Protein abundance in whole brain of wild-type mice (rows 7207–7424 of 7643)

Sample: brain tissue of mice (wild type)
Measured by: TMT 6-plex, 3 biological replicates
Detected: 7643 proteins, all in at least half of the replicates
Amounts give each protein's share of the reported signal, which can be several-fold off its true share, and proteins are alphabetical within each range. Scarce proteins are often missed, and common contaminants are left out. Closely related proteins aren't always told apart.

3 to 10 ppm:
Symbol	Protein name
1300017J02Rik	Transferrin-like domain-containing protein
Abca8b	ATP-binding cassette, sub-family A (ABC1), member 8b
Abhd13	Protein ABHD13
Alg3	Dol-P-Man:Man(5)GlcNAc(2)-PP-Dol alpha-1,3-mannosyltransferase
Anapc10	Anaphase-promoting complex subunit 10
Arid4b	AT-rich interactive domain-containing protein 4B
Arl14ep	ARL14 effector protein
Axin1	Axin-1
Azgp1	Zinc-alpha-2-glycoprotein
B4gat1	Beta-1,4-glucuronyltransferase 1
Bco2	Beta-carotene 9', 10'-dioxygenase 2
Bdh2	3-hydroxybutyrate dehydrogenase type 2
Bmal1	Basic helix-loop-helix ARNT-like protein 1
Bms1	MKIAA0187 protein
Brinp3	BMP/retinoic acid-inducible neural-specific protein 3
Btbd2	Protein Btbd2
Btbd9	Putative uncharacterized protein
C5	Complement C5
Cabin1	Calcineurin binding protein 1
Camk1g	Calcium/calmodulin-dependent protein kinase type 1G
Cavin3	Caveolae-associated protein 3
Cbx4	E3 SUMO-protein ligase CBX4
Ccdc174	Coiled-coil domain-containing protein 174
Ccdc40	Coiled-coil domain-containing protein 40
Ccnk	Cyclin-K
Cd44	CD44 antigen
Cdc42ep2	Cdc42 effector protein 2
Cdh9	Cadherin-9
Cdyl2	Putative uncharacterized protein
Cep104	Putative uncharacterized protein
Chac2	Putative glutathione-specific gamma-glutamylcyclotransferase 2
Chpf	Chondroitin sulfate synthase 2
Chrm3	Cholinergic receptor, muscarinic 3, cardiac
Chst2	Carbohydrate sulfotransferase 2
Clcn5	H(+)/Cl(-) exchange transporter 5
Cnpy4	Protein canopy homolog 4
Cntnap3	Protein Cntnap3
Col15a1	Collagen alpha-1(XV) chain
Creg2	Putative uncharacterized protein
Crip1	Cysteine-rich protein 1
Cry2	Cryptochrome-2
Cstpp1	Centriolar satellite-associated tubulin polyglutamylase complex regulator 1
Dck	Deoxycytidine kinase
Ddx10	Probable ATP-dependent RNA helicase DDX10
Ddx47	DEAD (Asp-Glu-Ala-Asp) box polypeptide 47
Dennd6b	Protein DENND6B
Dhx35	Protein Dhx35
Dhx37	DEAH (Asp-Glu-Ala-His) box polypeptide 37
Dhx40	Probable ATP-dependent RNA helicase DHX40
Dnmbp	Dynamin-binding protein
Dnph1	5-hydroxymethyl-dUMP N-hydrolase
Dpyd	Dihydropyrimidine dehydrogenase [NADP(+)]
Dpys	Dihydropyrimidinase
Dscaml1	Down syndrome cell adhesion molecule-like protein 1 homolog
Dusp14	Dual specificity phosphatase 14, isoform CRA_a
Efcab14	Putative uncharacterized protein
Egr1	Early growth response protein 1
Elapor1	Endosome/lysosome-associated apoptosis and autophagy regulator 1
Elmsan1	Protein Elmsan1
Emilin2	Elastin microfibril interfacer 2
Epc1	Enhancer of polycomb homolog 1
Fads3	Fatty acid desaturase 3
Fam89b	Leucine repeat adapter protein 25
Fastkd5	FAST kinase domain-containing protein 5, mitochondrial
Fbln2	Fibulin-2
Fez2	Fasciculation and elongation protein zeta-2
Fgd1	FYVE, RhoGEF and PH domain-containing protein 1
Fhip2b	FHF complex subunit HOOK-interacting protein 2B
Fmo2	Dimethylaniline monooxygenase [N-oxide-forming] 2
Fndc10	Fibronectin type III domain-containing protein 10
Frs3	Fibroblast growth factor receptor substrate 3
Fstl1	Follistatin-related protein 1
Galns	N-acetylgalactosamine-6-sulfatase
Galnt1	Polypeptide N-acetylgalactosaminyltransferase 1
Galnt18	Polypeptide N-acetylgalactosaminyltransferase 18
Galnt9	Protein Galnt9
Grik4	Glutamate receptor, ionotropic, kainate 4
H6pd	GDH/6PGL endoplasmic bifunctional protein
Hcfc2	Host cell factor 2
Hexd	Hexosaminidase D
Immp2l	Mitochondrial inner membrane protease subunit 2
Ints9	Integrator complex subunit 9
Irs1	Insulin receptor substrate 1
Isg15	Ubiquitin-like protein ISG15
Itm2a	Integral membrane protein 2A
Kansl3	KAT8 regulatory NSL complex subunit 3
Khnyn	Protein KHNYN
Kif16b	Kinesin superfamily protein 16B
Klhl5	Kelch-like 5 (Drosophila), isoform CRA_a
Lgals3	Galectin-3
Lgals3bp	Galectin-3-binding protein
Lonrf2	LON peptidase N-terminal domain and ring finger 2
Macir	Macrophage immunometabolism regulator
Maneal	Glycoprotein endo-alpha-1,2-mannosidase-like protein
Mbl2	Mannose-binding protein C
Mbtd1	MBT domain-containing protein 1
Mcrip2	MAPK regulated corepressor interacting protein 2
Mcrs1	Putative uncharacterized protein
Mettl17	Methyltransferase-like protein 17, mitochondrial
mKIAA1402	MKIAA1402 protein
Mknk1	MAP kinase-interacting serine/threonine-protein kinase 1
Mrps14	Small ribosomal subunit protein uS14m
Msl3	MSL complex subunit 3
Mtfmt	Putative uncharacterized protein
Mtmr10	Myotubularin-related protein 10
Mtrf1l	Peptide chain release factor 1-like, mitochondrial
Mvb12a	Multivesicular body subunit 12A
Mzt2	Mitotic-spindle organizing protein 2
Nadk	NAD kinase
Neurl1a	Neuralized homolog 1A (Drosophila)
Nfrkb	Nuclear factor related to kappa-B-binding protein
Nle1	Putative uncharacterized protein
Nol4	Nucleolar protein 4
Nphp1	Nephrocystin-1
Nprl3	Putative uncharacterized protein
Nr3c2	Mineralocorticoid receptor
Nudt13	NAD(P)H pyrophosphatase NUDT13, mitochondrial
Odf2	Outer dense fiber protein 2
Patz1	POZ (BTB) and AT hook-containing zinc finger 1
Pcdhgc4	MCG133388, isoform CRA_r
Pcnt	Pericentrin
Pcnx1	Pecanex-like protein 1
Pgpep1	Pyroglutamyl-peptidase 1
Phlda3	Pleckstrin homology-like domain family A member 3
Pklr	Pyruvate kinase
Plcg2	1-phosphatidylinositol 4,5-bisphosphate phosphodiesterase gamma-2
Plpp4	Phospholipid phosphatase 4
Plxnb3	Plexin-B3
Pmvk	Putative uncharacterized protein
Pnpla7	Patatin-like phospholipase domain-containing protein 7
Pou3f3	POU domain, class 3, transcription factor 3
Ppan	Suppressor of SWI4 1 homolog
Ppp1r17	Protein phosphatase 1 regulatory subunit 17
Prkab1	Putative uncharacterized protein
Ptov1	Prostate tumor-overexpressed gene 1 protein homolog
Ptpro	Receptor-type tyrosine-protein phosphatase O
Pwp2	Periodic tryptophan protein 2 homolog
Rbl2	Retinoblastoma-like protein 2
Rbpms	RNA-binding protein with multiple splicing
Rc3h2	Roquin-2
Rhou	Rho-related GTP-binding protein RhoU
Rimkla	N-acetylaspartylglutamate synthase A
Riox2	Ribosomal oxygenase 2
Ripk2	Protein kinase RICK
Rnf2	E3 ubiquitin-protein ligase RING2
Rnf216	E3 ubiquitin-protein ligase RNF216
Rpe	Ribulose-phosphate 3-epimerase
Rpl7l1	Large ribosomal subunit protein uL30-like 1
Rtn4rl1	Reticulon-4 receptor-like 1
Rtp1	Receptor-transporting protein 1
Rusc1	AP-4 complex accessory subunit RUSC1
Rusc2	Iporin
Scap	Sterol regulatory element-binding protein cleavage-activating protein
Scn3a	Sodium channel protein type 3 subunit alpha
Sema5a	Semaphorin-5A
Senp2	Sentrin-specific protease 2
Setd1b	Histone-lysine N-methyltransferase SETD1B
Sgsh	N-sulfoglucosamine sulfohydrolase (Sulfamidase)
Slc25a40	Mitochondrial glutathione transporter SLC25A40
Slc38a10	Putative sodium-coupled neutral amino acid transporter 10
Slc6a20a	Sodium- and chloride-dependent transporter XTRP3A
Soat1	O-acyltransferase
Spg11	Spatacsin
Spock3	MKIAA4039 protein
St3gal3	CMP-N-acetylneuraminate-beta-1,4-galactoside alpha-2,3-sialyltransferase
Susd4	Sushi domain-containing protein 4
Syt4	MKIAA1342 protein
Tbl1xr1	F-box-like/WD repeat-containing protein TBL1XR1
Tcaim	Protein Tcaim
Tlk1	Serine/threonine-protein kinase tousled-like 1
Tmem145	Transmembrane protein 145
Tmem240	Transmembrane protein 240
Trim11	E3 ubiquitin-protein ligase TRIM11
Ttll7	Tubulin polyglutamylase TTLL7
Tusc1	Tumor suppressor candidate gene 1 protein homolog
Unc119	Protein unc-119 homolog A
Vash1	Vasohibin 1
Xk	Endoplasmic reticulum membrane adapter protein XK
Zfp592	C2H2-type domain-containing protein
Zfpl1	Zinc finger protein-like 1
Zftraf1	Zinc finger TRAF-type-containing protein 1
Znf318	Zinc finger protein 318
Znf346	Zinc finger protein 346
Znf579	Zinc finger protein 579

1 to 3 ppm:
Gene name	Description
Bcar3	Breast cancer anti-estrogen resistance protein 3 homolog
Bend6	BEN domain-containing protein 6
Cdk20	Cyclin-dependent kinase 20
Csrp2	Cysteine and glycine-rich protein 2
Ddx51	ATP-dependent RNA helicase DDX51
Ddx55	Ddx55 protein
Dnaaf9	Dynein axonemal assembly factor 9
Echdc2	Enoyl-CoA hydratase domain-containing protein 2, mitochondrial
Fam179b	Fam179b protein
Fbxl8	F-box/LRR-repeat protein 8
Fem1b	Protein fem-1 homolog B
Gtf2h1	General transcription factor IIH subunit 1
Ing3	Inhibitor of growth protein 3
Kcnt2	Protein Kcnt2
Kctd10	BTB/POZ domain-containing adapter for CUL3-mediated RhoA degradation protein 3
Klhl36	Kelch-like protein 36
Lonp2	Lon protease homolog 2, peroxisomal
Lrrc58	Leucine-rich repeat-containing protein 58
Lztr1	Leucine-zipper-like transcriptional regulator 1
Map4k4	Mitogen-activated protein kinase kinase kinase kinase 4
Mid1ip1	Mid1 interacting protein 1 (Gastrulation specific G12-like (Zebrafish)), isoform CRA_b
Mre11a	Meiotic recombination 11 homolog A (S. cerevisiae), isoform CRA_c
Nap1l3	Nucleosome assembly protein 1-like 3
Pla2g4e	Cytosolic phospholipase A2 epsilon
Raver2	Ribonucleoprotein PTB-binding 2
Rp9	Retinitis pigmentosa 9 protein
Shc2	SHC-transforming protein 2
Sstr2	Somatostatin receptor type 2
Tmco3	Transmembrane and coiled-coil domain-containing protein 3
Tmem101	Transmembrane protein 101
Usp43	Ubiquitin carboxyl-terminal hydrolase 43
Wdr83	WD repeat domain-containing protein 83
Zc3h7a	Protein Zc3h7a
Zfp362	Protein Zfp362